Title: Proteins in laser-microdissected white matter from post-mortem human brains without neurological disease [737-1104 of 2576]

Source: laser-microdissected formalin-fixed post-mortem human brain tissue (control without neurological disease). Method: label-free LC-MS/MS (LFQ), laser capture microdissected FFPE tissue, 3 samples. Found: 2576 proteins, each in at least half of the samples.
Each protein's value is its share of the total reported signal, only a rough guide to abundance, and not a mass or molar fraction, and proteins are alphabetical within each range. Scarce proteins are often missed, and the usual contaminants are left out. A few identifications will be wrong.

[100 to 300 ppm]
gene	protein
AAK1	AP2-associated protein kinase 1
ACAA2	3-ketoacyl-CoA thiolase, mitochondrial
ACAN	Aggrecan core protein
ACAT2	Acetyl-CoA acetyltransferase, cytosolic
ACLY	ATP-citrate synthase
ACOT13	Acyl-coenzyme A thioesterase 13
ACTR2	Actin-related protein 2
AK3	GTP:AMP phosphotransferase AK3, mitochondrial
AK4	Adenylate kinase 4, mitochondrial
AKR1C3	Aldo-keto reductase family 1 member C3
ALDH1A1	Aldehyde dehydrogenase 1A1
ANK3	Ankyrin-3
ANXA1	Annexin A1
ANXA11	Annexin A11
ANXA7	Annexin A7
APP	Amyloid-beta precursor protein
APRT	Adenine phosphoribosyltransferase
ARL6IP5	PRA1 family protein 3
ARL8B	ADP-ribosylation factor-like protein 8B
ARPC2	Actin-related protein 2/3 complex subunit 2
ASS1	Argininosuccinate synthase
ATP5IF1	ATPase inhibitor, mitochondrial
BOLA2	BolA-like protein 2
CACNA2D1	Voltage-dependent calcium channel subunit alpha-2/delta-1
CACYBP	Calcyclin-binding protein
CAMK2D	Calcium/calmodulin-dependent protein kinase type II subunit delta
CAPS	Calcyphosin
CDC37	Hsp90 co-chaperone Cdc37
CDC42EP1	Cdc42 effector protein 1
CEND1	Cell cycle exit and neuronal differentiation protein 1
CHCHD3	MICOS complex subunit MIC19
CLTB	Clathrin light chain B
COPS4	COP9 signalosome complex subunit 4
CORO1B	Coronin-1B
CORO2B	Coronin-2B
CRIP2	Cysteine-rich protein 2
CRK	Adapter molecule crk
CYC1	Cytochrome c1, heme protein, mitochondrial
DCTN4	Dynactin subunit 4
DCXR	L-xylulose reductase
DECR1	2,4-dienoyl-CoA reductase [(3E)-enoyl-CoA-producing], mitochondrial
DES	Desmin
DMWD	Dystrophia myotonica WD repeat-containing protein
DNAJA2	DnaJ homolog subfamily A member 2
DNAJC6	Auxilin
DNM1L	Dynamin-1-like protein
DPP3	Dipeptidyl peptidase 3
DYNC1LI2	Cytoplasmic dynein 1 light intermediate chain 2
ECH1	Delta(3,5)-Delta(2,4)-dienoyl-CoA isomerase, mitochondrial
ECHDC1	Ethylmalonyl-CoA decarboxylase
EEF1D	Elongation factor 1-delta
EIF3G	Eukaryotic translation initiation factor 3 subunit G
EPHX1	Epoxide hydrolase 1
ERLIN2	Erlin-2
FN3KRP	Ketosamine-3-kinase
FYN	Tyrosine-protein kinase Fyn
G6PD	Glucose-6-phosphate 1-dehydrogenase
GABARAPL2	Gamma-aminobutyric acid receptor-associated protein-like 2
GCLC	Glutamate--cysteine ligase catalytic subunit
GNA13	Guanine nucleotide-binding protein subunit alpha-13
GNG3	Guanine nucleotide-binding protein G(I)/G(S)/G(O) subunit gamma-3
GNG5	Guanine nucleotide-binding protein G(I)/G(S)/G(O) subunit gamma-5
GPM6B	Neuronal membrane glycoprotein M6-b
GPX1	Glutathione peroxidase 1
GSR	Glutathione reductase, mitochondrial
HINT3	Adenosine 5'-monophosphoramidase HINT3
HNRNPA1/HNRNPA1L3/HNRNPA1L2	Heterogeneous nuclear ribonucleoprotein A1
HNRNPM	Heterogeneous nuclear ribonucleoprotein M
HSD17B4	Peroxisomal multifunctional enzyme type 2
HSDL2	Hydroxysteroid dehydrogenase-like protein 2
HSPH1	Heat shock protein 105 kDa
IGHA1	Immunoglobulin heavy constant alpha 1
IRGQ	Immunity-related GTPase family Q protein
KIF5C	Kinesin heavy chain isoform 5C
KRAS	GTPase KRas
LAMB2	Laminin subunit beta-2
LASP1	LIM and SH3 domain protein 1
LGALS3BP	Galectin-3-binding protein
LIPE	Hormone-sensitive lipase
LMNB2	Lamin-B2
LTA4H	Leukotriene A-4 hydrolase
LY6H	Lymphocyte antigen 6H
MAP2	Microtubule-associated protein 2
MAT2B	Methionine adenosyltransferase 2 subunit beta
MTCH2	Mitochondrial carrier homolog 2
MTHFD1	C-1-tetrahydrofolate synthase, cytoplasmic
MVD	Diphosphomevalonate decarboxylase
MYH9	Myosin-9
NAP1L4	Nucleosome assembly protein 1-like 4
NAPA	Alpha-soluble NSF attachment protein
NAPG	Gamma-soluble NSF attachment protein
NAXE	NAD(P)H-hydrate epimerase
NCAM2	Neural cell adhesion molecule 2
NDUFA6	NADH dehydrogenase [ubiquinone] 1 alpha subcomplex subunit 6
NDUFA8	NADH dehydrogenase [ubiquinone] 1 alpha subcomplex subunit 8
NDUFB10	NADH dehydrogenase [ubiquinone] 1 beta subcomplex subunit 10
NDUFS3	NADH dehydrogenase [ubiquinone] iron-sulfur protein 3, mitochondrial
NINJ2	Ninjurin-2
NIPSNAP1	Protein NipSnap homolog 1
NUDT3	Diphosphoinositol polyphosphate phosphohydrolase 1
NUDT5	ADP-sugar pyrophosphatase
OGDH	2-oxoglutarate dehydrogenase complex component E1
OPA1	Dynamin-like GTPase OPA1, mitochondrial
PAFAH1B2	Platelet-activating factor acetylhydrolase IB subunit alpha2
PAFAH1B3	Platelet-activating factor acetylhydrolase IB subunit alpha1
PDCD5	Programmed cell death protein 5
PFDN1	Prefoldin subunit 1
PLAAT3	Phospholipase A and acyltransferase 3
PLCD1	1-phosphatidylinositol 4,5-bisphosphate phosphodiesterase delta-1
PMPCB	Mitochondrial-processing peptidase subunit beta
PPIB	Peptidyl-prolyl cis-trans isomerase B
PPP1R7	Protein phosphatase 1 regulatory subunit 7
PPP2R2A	Serine/threonine-protein phosphatase 2A 55 kDa regulatory subunit B alpha isoform
PPP3CB	Serine/threonine-protein phosphatase 2B catalytic subunit beta isoform
PRKCA	Protein kinase C alpha type
PSMA5	Proteasome subunit alpha type-5
PSMB4	Proteasome subunit beta type-4
PSMC1	26S proteasome regulatory subunit 4
PTGR1	Prostaglandin reductase 1
PURA	Transcriptional activator protein Pur-alpha
RAB14	Ras-related protein Rab-14
RAB18	Ras-related protein Rab-18
RAB5A	Ras-related protein Rab-5A
RELA	Transcription factor p65
RPL10A	Large ribosomal subunit protein uL1
RPL11	Large ribosomal subunit protein uL5
RPL14	Large ribosomal subunit protein eL14
RPL18A	Large ribosomal subunit protein eL20
RPL23A	Large ribosomal subunit protein uL23
RPL4	Large ribosomal subunit protein uL4
RPL6	Large ribosomal subunit protein eL6
RPS14	Small ribosomal subunit protein uS11
RPS3	Small ribosomal subunit protein uS3
RPS9	Small ribosomal subunit protein uS4
S100A8	Protein S100-A8
SARS1	Serine--tRNA ligase, cytoplasmic
SCARB2	Lysosome membrane protein 2
SCCPDH	Saccharopine dehydrogenase-like oxidoreductase
SGSM1	Small G protein signaling modulator 1
SH3GLB2	Endophilin-B2
SHTN1	Shootin-1
SLC12A2	Solute carrier family 12 member 2
SLC25A12	Electrogenic aspartate/glutamate antiporter SLC25A12, mitochondrial
SLC25A22	Mitochondrial glutamate carrier 1
SLC44A2	Choline transporter-like protein 2
SNRPD2	Small nuclear ribonucleoprotein Sm D2
SNRPD3	Small nuclear ribonucleoprotein Sm D3
SNTA1	Alpha-1-syntrophin
SNX12	Sorting nexin-12
SRCIN1	SRC kinase signaling inhibitor 1
SUPV3L1	ATP-dependent RNA helicase SUPV3L1, mitochondrial
SYNE1	Nesprin-1
TBCA	Tubulin-specific chaperone A
TJP2	Tight junction protein 2
TSN	Translin
TXNL1	Thioredoxin-like protein 1
TXNRD1	Thioredoxin reductase 1, cytoplasmic
UBE2D3/UBE2D2	Ubiquitin-conjugating enzyme E2 D3
UBE2M	NEDD8-conjugating enzyme Ubc12
UBE2V2	Ubiquitin-conjugating enzyme E2 variant 2
UBQLN1	Ubiquilin-1
UQCRB	Cytochrome b-c1 complex subunit 7
UQCRQ	Cytochrome b-c1 complex subunit 8
USP14	Ubiquitin carboxyl-terminal hydrolase 14
VPS29	Vacuolar protein sorting-associated protein 29
WBP2	WW domain-binding protein 2

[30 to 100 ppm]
gene	protein
ABAT	4-aminobutyrate aminotransferase, mitochondrial
ABI2	Abl interactor 2
ABR	Active breakpoint cluster region-related protein
ACADVL	Very long-chain specific acyl-CoA dehydrogenase, mitochondrial
ACAP1	Arf-GAP with coiled-coil, ANK repeat and PH domain-containing protein 1
ADAM10	Disintegrin and metalloproteinase domain-containing protein 10
AGAP3	Arf-GAP with GTPase, ANK repeat and PH domain-containing protein 3
AHSA1	Activator of 90 kDa heat shock protein ATPase homolog 1
ALCAM	CD166 antigen
AP1B1	AP-1 complex subunit beta-1
APEH	Acylamino-acid-releasing enzyme
APLP1	Amyloid beta precursor like protein 1
APOA1	Apolipoprotein A-I
ARG1	Arginase-1
ARHGAP1	Rho GTPase-activating protein 1
ARHGDIB	Rho GDP-dissociation inhibitor 2
ARL8A	ADP-ribosylation factor-like protein 8A
ARRB1	Beta-arrestin-1
ASRGL1	Isoaspartyl peptidase/L-asparaginase
ATP2A2	Sarcoplasmic/endoplasmic reticulum calcium ATPase 2
ATP5MG	ATP synthase F(0) complex subunit g, mitochondrial
ATP6V1C1	V-type proton ATPase subunit C 1
BLMH	Bleomycin hydrolase
C1orf198	Uncharacterized protein C1orf198
CA14	Carbonic anhydrase 14
CALB2	Calretinin
CAPG	Macrophage-capping protein
CAPNS1	Calpain small subunit 1
CAPZA1	F-actin-capping protein subunit alpha-1
CD38	ADP-ribosyl cyclase/cyclic ADP-ribose hydrolase 1
CHMP2A	Charged multivesicular body protein 2a
CHMP4B	Charged multivesicular body protein 4b
CLASP2	CLIP-associating protein 2
COL4A1	Collagen alpha-1(IV) chain
COL4A2	Collagen alpha-2(IV) chain
CORO1C	Coronin-1C
CPNE3	Copine-3
CSNK2A1/CSNK2A3	Casein kinase II subunit alpha
CTNNA2	Catenin alpha-2
CTNND1	Catenin delta-1
CYB5R2	NADH-cytochrome b5 reductase 2
DAAM2	Disheveled-associated activator of morphogenesis 2
DARS1	Aspartate--tRNA ligase, cytoplasmic
DDX17	Probable ATP-dependent RNA helicase DDX17
DDX39B/DDX39A	Spliceosome RNA helicase DDX39B
DHX9	ATP-dependent RNA helicase A
DIRAS2	GTP-binding protein Di-Ras2
DKK3	Dickkopf-related protein 3
DLG1	Disks large homolog 1
DNAJA1	DnaJ homolog subfamily A member 1
DNPEP	Aspartyl aminopeptidase
DOCK5	Dedicator of cytokinesis protein 5
DYNC1I1	Cytoplasmic dynein 1 intermediate chain 1
DYNC1I2	Cytoplasmic dynein 1 intermediate chain 2
ECHS1	Enoyl-CoA hydratase, mitochondrial
EFEMP1	EGF-containing fibulin-like extracellular matrix protein 1
EHD1	EH domain-containing protein 1
EIF2S1	Eukaryotic translation initiation factor 2 subunit 1
EIF4B	Eukaryotic translation initiation factor 4B
ELAVL4	ELAV-like protein 4
ELOC	Elongin-C
EPDR1	Mammalian ependymin-related protein 1
ERH	Enhancer of rudimentary homolog
FAM120A	Constitutive coactivator of PPAR-gamma-like protein 1
FDPS	Farnesyl pyrophosphate synthase
FGB	Fibrinogen beta chain
FGG	Fibrinogen gamma chain
FKBP4	Peptidyl-prolyl cis-trans isomerase FKBP4
FLOT1	Flotillin-1
FUS	RNA-binding protein FUS
GARS1	Glycine--tRNA ligase
GNA11	Guanine nucleotide-binding protein subunit alpha-11
GNAI3	Guanine nucleotide-binding protein G(i) subunit alpha-3
GNAZ	Guanine nucleotide-binding protein G(z) subunit alpha
GNB5	Guanine nucleotide-binding protein subunit beta-5
GPD2	Glycerol-3-phosphate dehydrogenase, mitochondrial
GPS1	COP9 signalosome complex subunit 1
GPX4	Phospholipid hydroperoxide glutathione peroxidase GPX4
GRIPAP1	GRIP1-associated protein 1
GSTM1/GSTM4	Glutathione S-transferase Mu 1
HARS1	Histidine--tRNA ligase, cytoplasmic
HECTD4	Probable E3 ubiquitin-protein ligase HECTD4
HNRNPA3	Heterogeneous nuclear ribonucleoprotein A3
HNRNPH1	Heterogeneous nuclear ribonucleoprotein H
HNRNPL	Heterogeneous nuclear ribonucleoprotein L
HSD17B10	3-hydroxyacyl-CoA dehydrogenase type-2
IDH1	Isocitrate dehydrogenase [NADP] cytoplasmic
IGKC	Immunoglobulin kappa constant
INF2	Inverted formin-2
IQSEC1	IQ motif and SEC7 domain-containing protein 1
ISOC2	Isochorismatase domain-containing protein 2
IST1	IST1 homolog
IVD	Isovaleryl-CoA dehydrogenase, mitochondrial
KHSRP	Far upstream element-binding protein 2
KIF2A	Kinesin-like protein KIF2A
KLC1	Kinesin light chain 1
KLK6	Kallikrein-6
LEMD2	LEM domain-containing protein 2
LIN7A	Protein lin-7 homolog A
LYPLAL1	Lysophospholipase-like protein 1
MAL2	Protein MAL2
MAP1S	Microtubule-associated protein 1S
MAP2K2	Dual specificity mitogen-activated protein kinase kinase 2
MAP7D1	MAP7 domain-containing protein 1
MAPRE1	Microtubule-associated protein RP/EB family member 1
MCTS1/MCTS2	Malignant T-cell-amplified sequence 1
MPP2	MAGUK p55 subfamily member 2
MPST	3-mercaptopyruvate sulfurtransferase
MTPN	Myotrophin
NAGK	N-acetyl-D-glucosamine kinase
NAMPT	Nicotinamide phosphoribosyltransferase
NAXD	ATP-dependent (S)-NAD(P)H-hydrate dehydratase
NCALD	Neurocalcin-delta
NDUFA2	NADH dehydrogenase [ubiquinone] 1 alpha subcomplex subunit 2
NDUFS2	NADH dehydrogenase [ubiquinone] iron-sulfur protein 2, mitochondrial
NECAB2	N-terminal EF-hand calcium-binding protein 2
NEDD8	Ubiquitin-like protein NEDD8
NHERF2	Na(+)/H(+) exchange regulatory cofactor NHE-RF2
NSFL1C	NSFL1 cofactor p47
P2RX7	P2X purinoceptor 7
PARP1	Poly [ADP-ribose] polymerase 1
PBXIP1	Pre-B-cell leukemia transcription factor-interacting protein 1
PDCD6IP	Programmed cell death 6-interacting protein
PEF1	Peflin
PFDN6	Prefoldin subunit 6
PGP	Glycerol-3-phosphate phosphatase
PGRMC2	Membrane-associated progesterone receptor component 2
PHF24	PHD finger protein 24
PHPT1	14 kDa phosphohistidine phosphatase
PITHD1	PITH domain-containing protein 1
PITPNA	Phosphatidylinositol transfer protein alpha isoform
PLCD3	1-phosphatidylinositol 4,5-bisphosphate phosphodiesterase delta-3
PLPP3	Phospholipid phosphatase 3
PLSCR3	Phospholipid scramblase 3
PMVK	Phosphomevalonate kinase
PPM1F	Protein phosphatase 1F
PPME1	Protein phosphatase methylesterase 1
PPP5C	Serine/threonine-protein phosphatase 5
PPP6R2	Serine/threonine-protein phosphatase 6 regulatory subunit 2
PRAF2	PRA1 family protein 2
PRKAR2B	cAMP-dependent protein kinase type II-beta regulatory subunit
PSMA3	Proteasome subunit alpha type-3
PSMA7/PSMA8	Proteasome subunit alpha type-7
PSMB1	Proteasome subunit beta type-1
PSMB5	Proteasome subunit beta type-5
PSMC5	26S proteasome regulatory subunit 8
PSMD2	26S proteasome non-ATPase regulatory subunit 2
PTPRD	Receptor-type tyrosine-protein phosphatase delta
RAB1B	Ras-related protein Rab-1B
RAB21	Ras-related protein Rab-21
RAB35	Ras-related protein Rab-35
RAB8A	Ras-related protein Rab-8A
RAB8B	Ras-related protein Rab-8B
RABGGTA	Geranylgeranyl transferase type-2 subunit alpha
RAD23B	UV excision repair protein RAD23 homolog B
RAP1B/RAP1BL	Ras-related protein Rap-1b
RBMX	RNA-binding motif protein, X chromosome
RPL15	Large ribosomal subunit protein eL15
RPL19	Large ribosomal subunit protein eL19
RPL26/RPL26L1	Large ribosomal subunit protein uL24
RPL29	Large ribosomal subunit protein eL29
RPL34	Large ribosomal subunit protein eL34
RPL35	Large ribosomal subunit protein uL29
RPL7A	Large ribosomal subunit protein eL8
RPS15A	Small ribosomal subunit protein uS8
RPS18	Small ribosomal subunit protein uS13
RPS19	Small ribosomal subunit protein eS19
RPS6	Small ribosomal subunit protein eS6
RTCB	RNA-splicing ligase RtcB homolog
RUVBL2	RuvB-like 2
SERPINB1	Leukocyte elastase inhibitor
SFXN3	Sideroflexin-3
SGTA	Small glutamine-rich tetratricopeptide repeat-containing protein alpha
SLC1A2	Excitatory amino acid transporter 2
SND1	Staphylococcal nuclease domain-containing protein 1
SNX1	Sorting nexin-1
SRSF7	Serine/arginine-rich splicing factor 7
STX7	Syntaxin-7
SYNJ2	Synaptojanin-2
TARS1	Threonine--tRNA ligase 1, cytoplasmic
TAX1BP3	Tax1-binding protein 3
TBCD	Tubulin-specific chaperone D
TLN1	Talin-1
TLN2	Talin-2
TMED10	Transmembrane emp24 domain-containing protein 10
TMEM205	Transmembrane protein 205
TMT1A	Thiol S-methyltransferase TMT1A
TOMM70	Mitochondrial import receptor subunit TOM70
TPM1	Tropomyosin alpha-1 chain
TST	Thiosulfate sulfurtransferase
TUBB6	Tubulin beta-6 chain
UBE2L3/UBE2L5	Ubiquitin-conjugating enzyme E2 L3
UFM1	Ubiquitin-fold modifier 1
UNC13A	Protein unc-13 homolog A
VAPB	Vesicle-associated membrane protein-associated protein B/C
VDAC3	Non-selective voltage-gated ion channel VDAC3
VPS13C	Intermembrane lipid transfer protein VPS13C
WARS1	Tryptophan--tRNA ligase, cytoplasmic
WDR44	WD repeat-containing protein 44
XRCC5	X-ray repair cross-complementing protein 5
XRCC6	X-ray repair cross-complementing protein 6
YARS1	Tyrosine--tRNA ligase, cytoplasmic